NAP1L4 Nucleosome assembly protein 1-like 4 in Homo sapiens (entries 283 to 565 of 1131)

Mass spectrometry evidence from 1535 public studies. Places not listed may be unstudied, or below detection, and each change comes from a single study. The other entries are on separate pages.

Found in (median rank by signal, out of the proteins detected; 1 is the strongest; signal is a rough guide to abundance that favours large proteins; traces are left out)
colon goblet cells [no. 800 of 6800 (1 study)]
WPMY-1 cells [no. 540 of 3100 (1 study)]
ovarian tumor [no. 840 of 7300 (3 studies, 800 to 1400)]
skin organoid epidermis [no. 820 of 7100 (1 study)]
blood outgrowth endothelial cells [no. 890 of 8300 (1 study)]
liver endothelial cells [no. 900 of 8400 (1 study)]
MRC-5 cells (Homo sapiens with Simian adenovirus Y25 with Severe acute respiratory syndrome coronavirus 2) [no. 760 of 5900 (1 study)]
OE19 cells [no. 560 of 3200 (1 study)]
SUP-T1 cells [no. 510 of 2700 (2 studies, 300 to 730)]
SKM-1 cells [no. 770 of 6000 (1 study)]
neural progenitor cells [no. 620 of 4000 (6 studies, 180 to 910)]
temporal cortex [no. 690 of 4800 (2 studies, 520 to 850)]
U251 cells [no. 730 of 5400 (3 studies, 390 to 810)]
iPSC-derived cardioids [no. 670 of 4600 (1 study)]
T24 cells [no. 540 of 3000 (3 studies, 530 to 820)]
iPSC-derived neuronal cells [no. 870 of 7600 (1 study)]
liver sinusoidal endothelial cells [no. 820 of 6800 (1 study)]
umbilical vein endothelial cells [no. 640 of 4100 (6 studies, 550 to 990)]
22Rv1 cells [no. 710 of 5100 (9 studies, middle half 530 to 1100)]
U1 cells (Homo sapiens with Human immunodeficiency virus 1) [no. 800 of 6400 (1 study)]
midbrain organoids [no. 660 of 4400 (2 studies, 220 to 1100)]
LNCaP cells [no. 710 of 5000 (8 studies, middle half 600 to 880)]
mobilized peripheral blood CD34+ cells [no. 920 of 8300 (1 study)]
tear fluid and conjunctival cells [no. 330 of 1100 (1 study)]
HD-MB03 cells [no. 660 of 4300 (2 studies, 580 to 740)]
granulosa cells [no. 640 of 4000 (4 studies, 490 to 1100)]
brain [no. 690 of 4700 (5 studies, 370 to 870)]
colon organoids [no. 590 of 3300 (3 studies, 550 to 840)]
jejunal enteroids [no. 830 of 6700 (1 study)]
tumor [no. 800 of 6200 (1 study)]
bone marrow [no. 630 of 3800 (2 studies, 500 to 760)]
LOUCY cells [no. 620 of 3600 (1 study)]
ME-1 cells [no. 770 of 5800 (1 study)]
perirhinal cortex [no. 720 of 4900 (1 study)]
KBM-7 cells [no. 890 of 7500 (1 study)]
glioblastoma [no. 580 of 3200 (7 studies, 470 to 1300)]
coronary artery endothelial cells [no. 640 of 3900 (4 studies, 460 to 820)]
iPSC-derived neural cells [no. 940 of 8300 (1 study)]
carotid artery [no. 480 of 2200 (1 study)]
skin fibroblasts [no. 660 of 4100 (9 studies, middle half 420 to 720)]
PLB-985 cells [no. 800 of 5900 (1 study)]
dorsal subventricular zone [no. 290 of 770 (1 study)]
UPMD2 cells [no. 580 of 3200 (1 study)]
Hep3B2.1-7 cells [no. 840 of 6600 (1 study)]
enteroids [no. 830 of 6300 (1 study)]
astrocytes [no. 660 of 4000 (3 studies, 520 to 1300)]
OKF6/TERT1 cells [no. 670 of 4100 (1 study)]
upper respiratory tract swabs (Homo sapiens with Severe acute respiratory syndrome coronavirus 2) [no. 360 of 1200 (1 study)]
P12-ICHIKAWA cells [no. 610 of 3300 (1 study)]
SK-N-BE(2)-C cells [no. 720 of 4700 (1 study)]
OCI-AML3 cells [no. 700 of 4300 (3 studies, 590 to 920)]
retinal pigment epithelium [no. 900 of 7100 (1 study)]
T47D cells [no. 700 of 4300 (8 studies, middle half 550 to 1000)]
dermal fibroblasts [no. 780 of 5300 (10 studies, middle half 610 to 960)]
Calu-3 cells (Homo sapiens with Severe acute respiratory syndrome coronavirus 2) [no. 920 of 7400 (4 studies, 770 to 1600)]
OCI-AML5 cells [no. 820 of 5900 (1 study)]
rectal cancer [no. 680 of 4000 (1 study)]
A549 cells (Homo sapiens with Severe acute respiratory syndrome coronavirus 2) [no. 680 of 4100 (4 studies, 220 to 890)]
stratum corneum [no. 640 of 3500 (1 study)]
oral squamous cell carcinoma tissue [no. 440 of 1700 (1 study)]
Mono-Mac-6 cells [no. 830 of 6000 (1 study)]
imBMEP-A cells [no. 640 of 3500 (1 study)]
embryoid bodies [no. 920 of 7200 (1 study)]
lung microvascular endothelial cells [no. 730 of 4600 (1 study)]
iPSC-derived microglia [no. 870 of 6500 (3 studies, 400 to 1400)]
mitral valve [no. 470 of 1900 (2 studies, 450 to 490)]
oocytes [no. 470 of 1900 (1 study)]
UPMM3 cells [no. 610 of 3200 (1 study)]
Huh7 xenograft tumor (Homo sapiens with Mus musculus) [no. 720 of 4400 (1 study)]
MIA PaCa-2 cells [no. 770 of 5100 (13 studies, middle half 590 to 940)]
bronchial epithelial cells [no. 660 of 3700 (3 studies, 330 to 1400)]
HT-1080 cells [no. 770 of 5000 (5 studies, 480 to 1300)]
dermal lymphatic endothelial cells [no. 740 of 4600 (1 study)]
OE33 cells [no. 730 of 4600 (2 studies, 340 to 1100)]
NB4 cells [no. 760 of 4900 (2 studies, 720 to 800)]
CD34+ bone marrow cells [no. 700 of 4100 (1 study)]
MM6 cells [no. 840 of 5900 (1 study)]
chronic lymphocytic leukemia cells [no. 670 of 3800 (3 studies, 300 to 800)]
BT-474 cells [no. 830 of 5800 (4 studies, 580 to 2300)]
HFE cells [no. 440 of 1700 (1 study)]
RERF-LC-KJ cells [no. 620 of 3300 (1 study)]
CCRF-CEM cells [no. 660 of 3600 (1 study)]
UT-7 cells [no. 840 of 5900 (1 study)]
lateral ganglionic eminence [no. 300 of 770 (1 study)]
KM12SM cells [no. 900 of 6700 (1 study)]
T-ALL cells [no. 760 of 4800 (2 studies, 320 to 1200)]
dermal microvascular endothelial cells [no. 900 of 6700 (2 studies, 670 to 1100)]
HaCaT cells [no. 550 of 2500 (9 studies, middle half 490 to 620)]
bone marrow stromal stem cells [no. 670 of 3700 (1 study)]
PC-3 and PC-3M cells [no. 560 of 2600 (1 study)]
MelJuSo cells [no. 780 of 5000 (2 studies, 400 to 1200)]
myoblasts [no. 570 of 2700 (2 studies, 510 to 630)]
subplate [no. 320 of 830 (1 study)]
pancreatic cancer cells [no. 880 of 6300 (3 studies, 780 to 1900)]
tumor interstitial fluid [no. 410 of 1400 (2 studies, 280 to 540)]
CHME3 cells [no. 680 of 3800 (1 study)]
A549 cells (Homo sapiens with Influenza B virus) [no. 810 of 5300 (1 study)]
left atrial appendage [no. 520 of 2200 (1 study)]
stem cell-derived cardiomyocyte aggregates [no. 700 of 4000 (1 study)]
double-positive cells [no. 850 of 5800 (1 study)]
HEK293 Flp-In cells [no. 1000 of 8400 (1 study)]
adipocytes [no. 690 of 3700 (2 studies, 650 to 720)]
SK-N-SH cells (Homo sapiens with Severe acute respiratory syndrome coronavirus 2) [no. 760 of 4600 (1 study)]
LS174T cells [no. 770 of 4700 (2 studies, 690 to 850)]
iPSC-derived neural stem cells [no. 440 of 1500 (1 study)]
RPE1 cells [no. 620 of 3000 (5 studies, 220 to 1500)]
head and neck squamous cell carcinoma tumor [no. 1100 of 9200 (1 study)]
gastric tumor tissue immune cells [no. 460 of 1600 (1 study)]
A549-ACE2 cells [no. 850 of 5700 (3 studies, 580 to 980)]
ES-2 cells [no. 790 of 4800 (1 study)]
tumor pericytes [no. 850 of 5600 (1 study)]
platelets [no. 650 of 3300 (6 studies, 290 to 1400)]
alveolar type 2 epithelial cells [no. 580 of 2600 (1 study)]
right atrium [no. 830 of 5200 (2 studies, 770 to 880)]
epidermis [no. 490 of 1900 (3 studies, 400 to 630)]
left ventricle [no. 810 of 5000 (5 studies, 670 to 1200)]
cholangiocytes [no. 990 of 7500 (1 study)]
Capan-2 cells [no. 560 of 2400 (3 studies, 510 to 1000)]
OVSAHO cells [no. 810 of 5000 (1 study)]
peripheral blood leukocytes [no. 730 of 4100 (1 study)]
SET-2 cells [no. 890 of 5900 (1 study)]
RMG-1 cells [no. 580 of 2500 (1 study)]
SNU-475 cells [no. 370 of 1000 (1 study)]
fibroblasts [no. 880 of 5700 (6 studies, 640 to 2800)]
HFFF-TERT fibroblasts [no. 960 of 6900 (2 studies, 760 to 1200)]
KM12L4a cells [no. 870 of 5600 (1 study)]
bone marrow mesenchymal progenitor cells [no. 680 of 3500 (1 study)]
aortic endothelial cells [no. 910 of 6100 (2 studies, 700 to 1100)]
PEER cells [no. 680 of 3400 (1 study)]
IGROV1 cells [no. 840 of 5200 (1 study)]
colorectal adenoma [no. 840 of 5200 (2 studies, 550 to 1100)]
SD-1 cells [no. 880 of 5700 (1 study)]
iPSC-derived astrocytes [no. 970 of 6800 (4 studies, 610 to 1300)]
SeAx cells [no. 690 of 3500 (1 study)]
ML-2 cells [no. 890 of 5800 (1 study)]
Tig120 fibroblasts [no. 690 of 3500 (1 study)]
sensorimotor cortex [no. 670 of 3200 (1 study)]
SEM cells [no. 1100 of 8100 (1 study)]
RPMI-8226 cells [no. 820 of 4900 (3 studies, 770 to 920)]
HEK293T cells (Homo sapiens with Human immunodeficiency virus 1) [no. 330 of 800 (1 study)]
HSMM-C3 cells [no. 760 of 4100 (1 study)]
HPB-ALL cells [no. 670 of 3200 (1 study)]
esophagus [no. 800 of 4600 (4 studies, 580 to 1800)]
A375 cells [no. 890 of 5600 (14 studies, middle half 580 to 1200)]
iPSC-derived skeletal muscle cells [no. 400 of 1200 (1 study)]
jejunal mucosa [no. 950 of 6400 (1 study)]
NCM460 cells [no. 440 of 1300 (1 study)]
left atrium [no. 870 of 5300 (1 study)]
brain microvascular endothelial cells [no. 830 of 4900 (5 studies, 330 to 1200)]
THP-1 cells [no. 790 of 4400 (18 studies, middle half 570 to 880)]
lung adenocarcinoma cells [no. 1000 of 7100 (2 studies, 930 to 1100)]
GP2d cells [no. 940 of 6200 (1 study)]
PL-21 cells [no. 910 of 5700 (1 study)]
middle temporal gyrus [no. 680 of 3200 (1 study)]
MDA-MB-415 cells [no. 760 of 4000 (1 study)]
A549 cells (Homo sapiens with Human adenovirus C serotype 5) [no. 900 of 5600 (1 study)]
giant cell tumor of bone cells [no. 1000 of 7000 (1 study)]
diffuse intrinsic pontine glioma cells [no. 620 of 2600 (1 study)]
U937 cells [no. 890 of 5400 (6 studies, 440 to 2000)]
urinary bladder [no. 670 of 3100 (2 studies, 540 to 810)]
MDA-MB-231 cells [no. 780 of 4100 (40 studies, middle half 470 to 1100)]
A-498 cells [no. 890 of 5300 (2 studies, 820 to 950)]
CD4+CCR6+ T cells [no. 860 of 5000 (1 study)]
CHLA-266 cells [no. 640 of 2700 (1 study)]
HFFF-TERT fibroblasts (Homo sapiens with Vaccinia virus) [no. 1000 of 6900 (2 studies, 790 to 1200)]
MEG-01 cells [no. 1000 of 7300 (2 studies, 830 to 1300)]
osteosarcoma cells [no. 1000 of 7100 (1 study)]
pericytes [no. 990 of 6500 (1 study)]
lung airway cells [no. 470 of 1500 (1 study)]
medial ganglionic eminence [no. 340 of 760 (1 study)]
cerebellar white matter [no. 370 of 890 (1 study)]
MRC-5 cells [no. 730 of 3500 (3 studies, 460 to 750)]
Caki-1 cells [no. 580 of 2200 (3 studies, 460 to 720)]
colorectal cancer organoids [no. 970 of 6200 (3 studies, 240 to 1300)]
cerebral cortex [no. 840 of 4600 (6 studies, 400 to 1100)]
A375R cells [no. 930 of 5600 (1 study)]
neurons [no. 940 of 5800 (1 study)]
UPMM2 cells [no. 680 of 3000 (1 study)]
HBEC3-KT cells [no. 850 of 4600 (1 study)]
A1847 cells [no. 820 of 4400 (1 study)]
entorhinal cortex [no. 870 of 4800 (1 study)]
adrenal gland [no. 990 of 6300 (3 studies, 830 to 2200)]
MOLM-13 cells [no. 960 of 5800 (3 studies, 580 to 980)]
hippocampus [no. 810 of 4100 (4 studies, 730 to 970)]
LNCaP AI cells [no. 1000 of 6700 (1 study)]
LUHMES cells [no. 870 of 4700 (2 studies, 350 to 1400)]
high-grade glioma [no. 740 of 3500 (2 studies, 710 to 780)]
HL-60 cells [no. 860 of 4600 (6 studies, 490 to 1300)]
leukemic stem/progenitor cells [no. 1100 of 7800 (1 study)]
SIG-M5 cells [no. 970 of 5800 (1 study)]
Caco-2 cells (Homo sapiens with Severe acute respiratory syndrome coronavirus 2) [no. 910 of 5100 (4 studies, 640 to 1300)]
GSC456 glioblastoma stem cells [no. 1100 of 7000 (1 study)]
Huh1 cells [no. 980 of 5900 (2 studies, 520 to 1400)]
pancreatic β-like cell spheroids [no. 620 of 2400 (1 study)]
cancer-associated fibroblasts [no. 1000 of 6700 (2 studies, 990 to 1100)]
lymphoblastoid cells [no. 770 of 3600 (2 studies, 730 to 810)]
type 2 skeletal muscle fibers [no. 560 of 1900 (1 study)]
melanoma [no. 1100 of 7300 (3 studies, 560 to 1400)]
amnion [no. 600 of 2100 (1 study)]
H1944 cells [no. 670 of 2700 (1 study)]
MDA-MB-436 cells [no. 530 of 1600 (1 study)]
MOLT-16 cells [no. 760 of 3400 (1 study)]
KURAMOCHI cells [no. 930 of 5100 (1 study)]
MCF10A cells [no. 760 of 3400 (11 studies, middle half 540 to 990)]
SW48 cells [no. 760 of 3400 (1 study)]
peripheral blood leukemia cells [no. 980 of 5600 (3 studies, 860 to 1000)]
striatum [no. 380 of 840 (1 study)]
interventricular septum [no. 970 of 5400 (1 study)]
ARPE-19 cells [no. 1100 of 6600 (2 studies, 310 to 1800)]
colon [no. 870 of 4400 (6 studies, 260 to 1300)]
transplanted colon organoids [no. 900 of 4700 (1 study)]
glomeruli [no. 820 of 3800 (2 studies, 810 to 830)]
pancreatic islets [no. 900 of 4700 (3 studies, 900 to 2100)]
iPSC-derived macrophages [no. 890 of 4500 (4 studies, 680 to 1500)]
glioblastoma stem cells [no. 720 of 2900 (2 studies, 680 to 760)]
skin [no. 750 of 3200 (12 studies, middle half 720 to 940)]
AML cells [no. 1000 of 6000 (3 studies, 490 to 1100)]
prostate cancer organoids [no. 1100 of 7100 (1 study)]
HUVEC-CS cells [no. 1000 of 5900 (1 study)]
Patu-T cells [no. 700 of 2800 (1 study)]
THP-1 cells (Homo sapiens with Semliki Forest virus) [no. 940 of 4900 (1 study)]
OCI-Ly1 cells [no. 1200 of 7900 (1 study)]
infected red blood cells (Plasmodium falciparum with Homo sapiens) [no. 590 of 1900 (1 study)]
pancreatic tumor [no. 960 of 5100 (4 studies, 930 to 1400)]
BT-20 cells [no. 1000 of 6000 (2 studies, 600 to 1500)]
SUIT-2.028 cells [no. 560 of 1700 (1 study)]
right atrial appendage [no. 850 of 3900 (1 study)]
breast tumor [no. 770 of 3200 (9 studies, middle half 650 to 1100)]
MO3.13 cells [no. 580 of 1800 (4 studies, 360 to 1100)]
bone marrow stromal cells [no. 720 of 2800 (2 studies, 690 to 750)]
lung [no. 860 of 4000 (8 studies, middle half 760 to 1200)]
A549-hACE2 cells (Homo sapiens with Severe acute respiratory syndrome coronavirus 2) [no. 1100 of 6700 (1 study)]
RKO cells [no. 990 of 5200 (9 studies, middle half 610 to 1300)]
meninges [no. 720 of 2800 (2 studies, 580 to 860)]
endothelial colony forming cells [no. 1200 of 8300 (1 study)]
cerebellum [no. 830 of 3700 (5 studies, 780 to 1100)]
CHP-212 cells [no. 600 of 1900 (1 study)]
iPSC-derived neural stem cells (Homo sapiens with Dengue virus) [no. 530 of 1500 (1 study)]
bone marrow mesenchymal stromal cells [no. 960 of 4800 (2 studies, 860 to 1000)]
internal thoracic artery endothelial cells [no. 760 of 3000 (1 study)]
hippocampal graft (Homo sapiens with Mus musculus) [no. 1200 of 7600 (1 study)]
soleus muscle [no. 940 of 4700 (2 studies, 770 to 1100)]
left ventricle myocardium [no. 720 of 2700 (3 studies, 470 to 750)]
bile duct [no. 940 of 4600 (1 study)]
anterior lens capsule [no. 1000 of 5500 (1 study)]
ECRF24 cells [no. 800 of 3300 (1 study)]
WM239A cells [no. 1200 of 7200 (1 study)]
testis [no. 870 of 3900 (2 studies, 790 to 940)]
meningioma [no. 560 of 1600 (2 studies, 510 to 610)]
peripheral blood AML blasts [no. 1000 of 5500 (1 study)]
breast [no. 910 of 4200 (4 studies, 530 to 1500)]
H226 cells [no. 780 of 3100 (1 study)]
LN-229 cells [no. 620 of 2000 (2 studies, 620 to 630)]
HFFF-TERT fibroblasts (Homo sapiens with Human betaherpesvirus 5) [no. 1200 of 7000 (2 studies, 820 to 1500)]
Expi293F cells [no. 820 of 3400 (1 study)]
MUTZ-3 cells [no. 910 of 4200 (1 study)]
melanoma tumor [no. 730 of 2700 (1 study)]
neuroblastoma cells [no. 730 of 2700 (2 studies, 630 to 840)]
ReN-derived astrocytes [no. 680 of 2300 (1 study)]
RH36 cells [no. 920 of 4300 (1 study)]
colon submucosa/wall [no. 780 of 3000 (1 study)]
adipose-derived stem cells [no. 780 of 3100 (1 study)]
frontal cortex [no. 860 of 3700 (5 studies, 820 to 940)]
HCCLM3 cells [no. 1100 of 5800 (1 study)]
H441 cells [no. 1200 of 7600 (3 studies, 770 to 1800)]
astrocytes (Homo sapiens with Severe acute respiratory syndrome coronavirus 2) [no. 1100 of 5600 (1 study)]
thrombus [no. 680 of 2300 (1 study)]
amygdala [no. 590 of 1700 (1 study)]
CA1 region of hippocampus [no. 1000 of 5300 (1 study)]
Huh7 cells (Homo sapiens with Zika virus) [no. 610 of 1800 (1 study)]
sonicate fluid [no. 750 of 2700 (1 study)]
nasal secretions [no. 540 of 1400 (1 study)]
medulla oblongata [no. 780 of 2900 (1 study)]
trophectoderm stem cells [no. 790 of 3000 (1 study)]
ChiPS4 cells [no. 900 of 3900 (1 study)]
786-O cells [no. 630 of 1900 (2 studies, 410 to 850)]
NUGC cells [no. 680 of 2200 (1 study)]
hepatocyte-like cells [no. 830 of 3300 (1 study)]
BT40 cells [no. 990 of 4600 (1 study)]
myocardium [no. 770 of 2800 (1 study)]
Hs 766T cells [no. 710 of 2400 (2 studies, 620 to 800)]
Huh7 cells (Homo sapiens with Poliovirus) [no. 610 of 1800 (1 study)]
THP-1 macrophages [no. 1000 of 4800 (9 studies, middle half 900 to 1100)]